## SAUSA300_1793 (Calcineurin-like phosphoesterase domain-containing protein), Staphylococcus aureus

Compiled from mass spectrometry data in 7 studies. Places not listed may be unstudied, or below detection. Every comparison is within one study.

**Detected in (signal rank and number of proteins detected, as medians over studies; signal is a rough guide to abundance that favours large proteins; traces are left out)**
cultured cells	rank 450 of 1400 (7 studies, 310 to 660)

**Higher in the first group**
cefazolin (16 µg/mL) vs untreated — Staphylococcus aureus USA300 JE2 cultures in BHI broth — 1.6-fold (n=3)
growth in milk vs growth on BHI — Staphylococcus aureus JE2 (MRSA) cultures grown on agar — 1.6-fold (n=5)
growth in milk vs growth on bovine serum — Staphylococcus aureus JE2 (MRSA) cultures grown on agar — 1.6-fold (n=5)

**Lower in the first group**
6 h vs 3 h of growth — secreted proteins from Staphylococcus aureus USA300 LAC cultures grown in TSB — 5.2-fold (n=4)
16 h vs 3 h of growth — secreted proteins from Staphylococcus aureus USA300 LAC cultures grown in TSB — 3.1-fold (n=4)